# C4B63_46g113 Putative trans-sialidase, Group V, Trypanosoma cruzi [A0A2V2V3A6]

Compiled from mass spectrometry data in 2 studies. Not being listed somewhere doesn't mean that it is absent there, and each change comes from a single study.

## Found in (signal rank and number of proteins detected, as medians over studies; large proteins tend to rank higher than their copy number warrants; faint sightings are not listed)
• cultured cells; #120 of 3300 (1 study)
• cultured cells (Trypanosoma cruzi with Rattus norvegicus); #350 of 3100 (1 study)
• trypomastigotes; #490 of 2300 (1 study)

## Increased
• Trypanosoma cruzi Sylvio X10 metacyclic trypomastigotes purified from culture vs Trypanosoma cruzi Sylvio X10 epimastigotes from axenic culture; metacyclic trypomastigotes vs epimastigotes: 2.1-fold (n=4)
• Trypanosoma cruzi Sylvio X10 amastigotes purified from infected H9-C2 cardiomyocyte cultures vs Trypanosoma cruzi Sylvio X10 epimastigotes from axenic culture; amastigotes vs epimastigotes: 25-fold (n=4)
• Trypanosoma cruzi Sylvio X10 cell culture-derived trypomastigotes from infected H9-C2 cardiomyocyte cultures vs Trypanosoma cruzi Sylvio X10 epimastigotes from axenic culture; cell-derived trypomastigotes vs epimastigotes: 66-fold (n=4)